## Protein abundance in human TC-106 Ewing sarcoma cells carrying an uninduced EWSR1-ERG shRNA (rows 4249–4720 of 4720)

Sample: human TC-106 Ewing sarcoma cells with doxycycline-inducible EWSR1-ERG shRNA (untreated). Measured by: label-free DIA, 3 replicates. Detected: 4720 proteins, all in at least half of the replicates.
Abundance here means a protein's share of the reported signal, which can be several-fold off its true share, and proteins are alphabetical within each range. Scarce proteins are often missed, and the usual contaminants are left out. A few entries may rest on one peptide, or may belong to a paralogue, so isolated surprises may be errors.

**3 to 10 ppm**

| gene | accession |
| --- | --- |
| ABI2 | Q9NYB9 |
| ACTG1 | P63261 |
| ADAP2 | Q9NPF8 |
| ADGRA3 | Q8IWK6 |
| AGA | P20933 |
| ALOX5 | P09917 |
| ARFIP2 | P53365 |
| ARK2N | Q96B23 |
| ARR3 | P36575 |
| BRD3 | Q15059 |
| CAMK4 | Q16566 |
| CBX4 | O00257 |
| CCDC59 | Q9P031 |
| CDCA5 | Q96FF9 |
| CHD2 | O14647 |
| CHUK | O15111 |
| CRIPT | Q9P021 |
| CSPG4 | Q6UVK1 |
| DAGLB | Q8NCG7 |
| DCTD | P32321 |
| DENND5A | Q6IQ26 |
| DNAJB12 | Q9NXW2 |
| DSCC1 | Q9BVC3 |
| ELOVL1 | Q9BW60 |
| FAM120A | Q9NZB2 |
| FAT1 | Q14517 |
| FBRSL1 | Q9HCM7 |
| FER | P16591 |
| FGFR1OP2 | Q9NVK5 |
| FHL5 | Q5TD97 |
| FMO1 | Q01740 |
| GALNT3 | Q14435 |
| GBP1 | P32455 |
| GNG12 | Q9UBI6 |
| GOLGA7 | Q7Z5G4 |
| GPX1 | P07203 |
| HMGN4 | O00479 |
| HOMER1 | Q86YM7 |
| HPCAL1 | P37235 |
| HSD17B7 | P56937 |
| ICMT | O60725 |
| INO80 | Q9ULG1 |
| ITM2B | Q9Y287 |
| KDM3A | Q9Y4C1 |
| LMF2 | Q9BU23 |
| LTBR | P36941 |
| MAP4K5 | Q9Y4K4 |
| MCAT | Q8IVS2 |
| MDK | P21741 |
| MGAM2 | Q2M2H8 |
| MMP14 | P50281 |
| MOCS3 | O95396 |
| MPST | P25325 |
| MTMR9 | Q96QG7 |
| NDUFAF2 | Q8N183 |
| NOL3 | O60936 |
| NPAS2 | Q99743 |
| PANK2 | Q9BZ23 |
| PEG10 | Q86TG7 |
| PEX10 | O60683 |
| PHACTR4 | Q8IZ21 |
| PIF1 | Q9H611 |
| PIK3C2B | O00750 |
| PRAME | P78395 |
| RAB3A | P20336 |
| RAD51 | Q06609 |
| RARS2 | Q5T160 |
| RBM45 | Q8IUH3 |
| REEP4 | Q9H6H4 |
| RHOBTB3 | O94955 |
| RNASEH2C | Q8TDP1 |
| RPS27L | Q71UM5 |
| RRAS | P10301 |
| SBNO1 | A3KN83 |
| SEZ6L2 | Q6UXD5 |
| SHANK2 | Q9UPX8 |
| SIRT5 | Q9NXA8 |
| SIRT6 | Q8N6T7 |
| SLC19A1 | P41440 |
| SLC35F6 | Q8N357 |
| SPDL1 | Q96EA4 |
| SPTY2D1 | Q68D10 |
| STX18 | Q9P2W9 |
| SUCO | Q9UBS9 |
| SULT1A1 | P50225 |
| SYNPO2 | Q9UMS6 |
| TEKT5 | Q96M29 |
| THSD4 | Q6ZMP0 |
| TMEM106B | Q9NUM4 |
| TMEM128 | Q5BJH2 |
| TMEM41B | Q5BJD5 |
| TRIM26 | Q12899 |
| TRIM71 | Q2Q1W2 |
| TSPAN6 | O43657 |
| TTC13 | Q8NBP0 |
| TTC33 | Q6PID6 |
| TTL | Q8NG68 |
| USP13 | Q92995 |
| USP48 | Q86UV5 |
| VPS50 | Q96JG6 |
| WLS | Q5T9L3 |
| ZC3H7B | Q9UGR2 |
| ZGPAT | Q8N5A5 |
| ZIC2 | O95409 |
| ZSCAN20 | P17040 |

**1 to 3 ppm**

| gene | accession |
| --- | --- |
| A1BG | P04217 |
| ABCB7 | O75027 |
| ACAD10 | Q6JQN1 |
| ACSF3 | Q4G176 |
| ACYP1 | P07311 |
| AEBP1 | Q8IUX7 |
| AFF1 | P51825 |
| AFF4 | Q9UHB7 |
| ALG12 | Q9BV10 |
| AMACR | Q9UHK6 |
| AMY1A | P04745 |
| ANAPC5 | Q9UJX4 |
| ANKMY2 | Q8IV38 |
| APOBEC3C | Q9NRW3 |
| ARFGEF1 | Q9Y6D6 |
| ATE1 | O95260 |
| ATP2B3 | Q16720 |
| ATP5IF1 | Q9UII2 |
| B4GALT1 | P15291 |
| B4GALT5 | O43286 |
| BACE2 | Q9Y5Z0 |
| BET1L | Q9NYM9 |
| BMI1 | P35226 |
| BNIP2 | Q12982 |
| BOD1 | Q96IK1 |
| CASP10 | Q92851 |
| CASP6 | P55212 |
| CBX2 | Q14781 |
| CC2D1A | Q6P1N0 |
| CCDC106 | Q9BWC9 |
| CCDC8 | Q9H0W5 |
| CCNB2 | O95067 |
| CCNDBP1 | O95273 |
| CCS | O14618 |
| CD28 | P10747 |
| CD82 | P27701 |
| CDK3 | Q00526 |
| CDK5RAP1 | Q96SZ6 |
| CDKN2C | P42773 |
| CDYL | Q9Y232 |
| CEP41 | Q9BYV8 |
| CETN2 | P41208 |
| CHD9 | Q3L8U1 |
| CHURC1 | Q8WUH1 |
| CKS1B | P61024 |
| CNRIP1 | Q96F85 |
| COG3 | Q96JB2 |
| COMMD10 | Q9Y6G5 |
| COX15 | Q7KZN9 |
| CRELD2 | Q6UXH1 |
| CRLF3 | Q8IUI8 |
| CSNK1E | P49674 |
| CSRP2 | Q16527 |
| CST2 | P09228 |
| CYB5R1 | Q9UHQ9 |
| CYTH1 | Q15438 |
| DAG1 | Q14118 |
| DENND6A | Q8IWF6 |
| DGKB | Q9Y6T7 |
| DHODH | Q02127 |
| DOLPP1 | Q86YN1 |
| DPH6 | Q7L8W6 |
| DSN1 | Q9H410 |
| DYNLT1 | P63172 |
| EDEM3 | Q9BZQ6 |
| EPDR1 | Q9UM22 |
| EPHA3 | P29320 |
| EPHB1 | P54762 |
| ESRRB | O95718 |
| ETV6 | P41212 |
| EVC | P57679 |
| FADD | Q13158 |
| FAHD2A | Q96GK7 |
| FAM8A1 | Q9UBU6 |
| FGD3 | Q5JSP0 |
| FNBP1L | Q5T0N5 |
| FZD7 | O75084 |
| GABPB1 | Q06547 |
| GARIN4 | Q8IYT1 |
| GEMIN8 | Q9NWZ8 |
| GIMAP8 | Q8ND71 |
| GLCCI1 | Q86VQ1 |
| GMPR | P36959 |
| GNB1L | Q9BYB4 |
| GPAT4 | Q86UL3 |
| GPX3 | P22352 |
| GRK5 | P34947 |
| GSDMD | P57764 |
| GSTA3 | Q16772 |
| GTF2A1 | P52655 |
| GTF2IRD1 | Q9UHL9 |
| GTPBP3 | Q969Y2 |
| HDAC3 | O15379 |
| HECTD4 | Q9Y4D8 |
| HEMK2 | Q9Y5N5 |
| HNMT | P50135 |
| HOOK2 | Q96ED9 |
| HS6ST2 | Q96MM7 |
| IAH1 | Q2TAA2 |
| ID1 | P41134 |
| IFNA21 | P01568 |
| IFT27 | Q9BW83 |
| IGFBP5 | P24593 |
| IL16 | Q14005 |
| IL1RL1 | Q01638 |
| JCAD | Q9P266 |
| JCHAIN | P01591 |
| KATNAL1 | Q9BW62 |
| KDELR1 | P24390 |
| KDELR2 | P33947 |
| KDM4B | O94953 |
| KIF16B | Q96L93 |
| KLF16 | Q9BXK1 |
| KRAS | P01116 |
| KRT19 | P08727 |
| KRTCAP2 | Q8N6L1 |
| LEPR | P48357 |
| LGMN | Q99538 |
| LIMD1 | Q9UGP4 |
| LLGL2 | Q6P1M3 |
| LRSAM1 | Q6UWE0 |
| MAD2L2 | Q9UI95 |
| MAPK9 | P45984 |
| MARS2 | Q96GW9 |
| MAZ | P56270 |
| MECP2 | P51608 |
| MED12 | Q93074 |
| MEX3A | A1L020 |
| MFSD10 | Q14728 |
| MOB2 | Q70IA6 |
| MRPL57 | Q9BQC6 |
| MRPS24 | Q96EL2 |
| MT-CO3 | P00414 |
| MTARC1 | Q5VT66 |
| MTFR2 | Q6P444 |
| MVB12A | Q96EY5 |
| MX2 | P20592 |
| MYH7 | P12883 |
| MYL6B | P14649 |
| MYO19 | Q96H55 |
| NACA4P | Q9BZK3 |
| NAT1 | P18440 |
| NAXD | Q8IW45 |
| NCOA3 | Q9Y6Q9 |
| NEMP1 | O14524 |
| NFKBIA | P25963 |
| NHSL3 | Q9P206 |
| NOS3 | P29474 |
| NOTCH2 | Q04721 |
| NR2F2 | P24468 |
| NSUN5 | Q96P11 |
| NUCB2 | P80303 |
| NUDT16L1 | Q9BRJ7 |
| OARD1 | Q9Y530 |
| OPA3 | Q9H6K4 |
| ORC5 | O43913 |
| P3H3 | Q8IVL6 |
| PAXX | Q9BUH6 |
| PBLD | P30039 |
| PBX1 | P40424 |
| PCDH7 | O60245 |
| PCMTD2 | Q9NV79 |
| PET100 | P0DJ07 |
| PGS1 | Q32NB8 |
| PHYKPL | Q8IUZ5 |
| PI4KB | Q9UBF8 |
| PIGR | P01833 |
| PLXNA1 | Q9UIW2 |
| PLXNB3 | Q9ULL4 |
| POLR2K | P53803 |
| POLR3E | Q9NVU0 |
| POU2F1 | P14859 |
| PPP1R2 | P41236 |
| PPP2R2D | Q66LE6 |
| PRCC | Q92733 |
| PRKACB | P22694 |
| PRND | Q9UKY0 |
| PRNP | P04156 |
| PRPF18 | Q99633 |
| PTBP3 | O95758 |
| PTPN7 | P35236 |
| PTPRG | P23470 |
| RAB12 | Q6IQ22 |
| RAC2 | P15153 |
| RAD1 | O60671 |
| RBKS | Q9H477 |
| RBL2 | Q08999 |
| RBM23 | Q86U06 |
| RBM6 | P78332 |
| RBMXL1 | Q96E39 |
| RC3H1 | Q5TC82 |
| RGN | Q15493 |
| RNF181 | Q9P0P0 |
| RPAP2 | Q8IXW5 |
| RPE | Q96AT9 |
| RRAS2 | P62070 |
| RTL8C | A6ZKI3 |
| RYBP | Q8N488 |
| SCAI | Q8N9R8 |
| SCLT1 | Q96NL6 |
| SCRN3 | Q0VDG4 |
| SEPTIN4 | O43236 |
| SETMAR | Q53H47 |
| SH3PXD2A | Q5TCZ1 |
| SLC16A2 | P36021 |
| SLC1A3 | P43003 |
| SLC25A17 | O43808 |
| SLC39A10 | Q9ULF5 |
| SLC39A14 | Q15043 |
| SLC43A3 | Q8NBI5 |
| SLC44A1 | Q8WWI5 |
| SMAD1 | Q15797 |
| SMAD2 | Q15796 |
| SMAD3 | P84022 |
| SMAD5 | Q99717 |
| SMG5 | Q9UPR3 |
| SS18 | Q15532 |
| STARD7 | Q9NQZ5 |
| STARD9 | Q9P2P6 |
| STK25 | O00506 |
| STK39 | Q9UEW8 |
| TBC1D17 | Q9HA65 |
| TFB1M | Q8WVM0 |
| THAP11 | Q96EK4 |
| THOC7 | Q6I9Y2 |
| TIMM23 | O14925 |
| TIMMDC1 | Q9NPL8 |
| TINF2 | Q9BSI4 |
| TMEM161A | Q9NX61 |
| TNFAIP8 | O95379 |
| TRMT2A | Q8IZ69 |
| TSEN34 | Q9BSV6 |
| TTC19 | Q6DKK2 |
| TXN2 | Q99757 |
| TXNDC15 | Q96J42 |
| UBA52 | P62987 |
| UBE2E3 | Q969T4 |
| UBE2J1 | Q9Y385 |
| UBE3B | Q7Z3V4 |
| UBL4A | P11441 |
| UBR3 | Q6ZT12 |
| ULK3 | Q6PHR2 |
| UQCC6 | Q69YU5 |
| VTI1A | Q96AJ9 |
| WDR13 | Q9H1Z4 |
| WDR54 | Q9H977 |
| WWOX | Q9NZC7 |
| YAF2 | Q8IY57 |
| ZBED4 | O75132 |
| ZBTB8OS | Q8IWT0 |
| ZFAND5 | O76080 |
| ZFPL1 | O95159 |
| ZFX | P17010 |
| ZMAT2 | Q96NC0 |
| ZNF384 | Q8TF68 |
| ZNF579 | Q8NAF0 |
| ZNF581 | Q9P0T4 |

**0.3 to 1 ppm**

| symbol | accession |
| --- | --- |
| AKT1 | P31749 |
| ANGEL2 | Q5VTE6 |
| ANO10 | Q9NW15 |
| ARNT | P27540 |
| BAP1 | Q92560 |
| BBS4 | Q96RK4 |
| C18orf32 | Q8TCD1 |
| C4A | P0C0L4 |
| CAAP1 | Q9H8G2 |
| CALCOCO2 | Q13137 |
| CDK2AP1 | O14519 |
| CHST5 | Q9GZS9 |
| CIZ1 | Q9ULV3 |
| CLN3 | Q13286 |
| COMMD7 | Q86VX2 |
| COX17 | Q14061 |
| CPN1 | P15169 |
| CXCR4 | P61073 |
| DAP | P51397 |
| DCAF5 | Q96JK2 |
| DHRS4 | Q9BTZ2 |
| DMAC2L | Q99766 |
| DNM1 | Q05193 |
| DOLK | Q9UPQ8 |
| DPAGT1 | Q9H3H5 |
| DTL | Q9NZJ0 |
| DYM | Q7RTS9 |
| FBXW11 | Q9UKB1 |
| FMC1 | Q96HJ9 |
| FZD1 | Q9UP38 |
| GABARAP | O95166 |
| GFRA2 | O00451 |
| GIPC2 | Q8TF65 |
| GPR107 | Q5VW38 |
| GTF2H4 | Q92759 |
| HACD2 | Q6Y1H2 |
| HAUS3 | Q68CZ6 |
| HGF | P14210 |
| HOXB4 | P17483 |
| IGFBP3 | P17936 |
| INPP5B | P32019 |
| KCTD12 | Q96CX2 |
| KIAA1143 | Q96AT1 |
| KIN | O60870 |
| KRTDAP | P60985 |
| LBH | Q53QV2 |
| MAP3K3 | Q99759 |
| MAST3 | O60307 |
| MGAT1 | P26572 |
| MPP2 | Q14168 |
| NAV1 | Q8NEY1 |
| NDFIP2 | Q9NV92 |
| NFE2L2 | Q16236 |
| NOVA2 | Q9UNW9 |
| NTAQ1 | Q96HA8 |
| OSBPL3 | Q9H4L5 |
| PMS1 | P54277 |
| PPM1E | Q8WY54 |
| PRKD3 | O94806 |
| PVR | P15151 |
| RGP1 | Q92546 |
| RNF170 | Q96K19 |
| RNPC3 | Q96LT9 |
| RRAGA | Q7L523 |
| RRAGC | Q9HB90 |
| RREB1 | Q92766 |
| RXRA | P19793 |
| SAP25 | Q8TEE9 |
| SFT2D2 | O95562 |
| SLBP | Q14493 |
| SLC39A9 | Q9NUM3 |
| SMUG1 | Q53HV7 |
| SP2 | Q02086 |
| SRGAP2 | O75044 |
| SSBP2 | P81877 |
| TAOK3 | Q9H2K8 |
| TAX1BP3 | O14907 |
| TDP2 | O95551 |
| THBS4 | P35443 |
| TIMM17A | Q99595 |
| TLE5 | Q08117 |
| TLK1 | Q9UKI8 |
| TLK2 | Q86UE8 |
| TMED8 | Q6PL24 |
| TMEM179B | Q7Z7N9 |
| TMEM259 | Q4ZIN3 |
| TMEM63B | Q5T3F8 |
| TRAPPC1 | Q9Y5R8 |
| TRIM21 | P19474 |
| TSPAN18 | Q96SJ8 |
| VSNL1 | P62760 |
| ZMIZ2 | Q8NF64 |
| ZNF703 | Q9H7S9 |
| ZNF710 | Q8N1W2 |

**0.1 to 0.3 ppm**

| gene | protein id |
| --- | --- |
| ABL2 | P42684 |
| ATG4A | Q8WYN0 |
| CLEC14A | Q86T13 |
| CREBBP | Q92793 |
| DHX32 | Q7L7V1 |
| MANBAL | Q9NQG1 |
| MTFR1L | Q9H019 |
| PIAS2 | O75928 |
| PWWP2A | Q96N64 |
| REPIN1 | Q9BWE0 |
| RFXAP | O00287 |
| RTKN | Q9BST9 |
| SLC9B2 | Q86UD5 |
| TMEM132A | Q24JP5 |
| YBEY | P58557 |

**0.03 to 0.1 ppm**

| gene | protein id |
| --- | --- |
| HOXB9 | P17482 |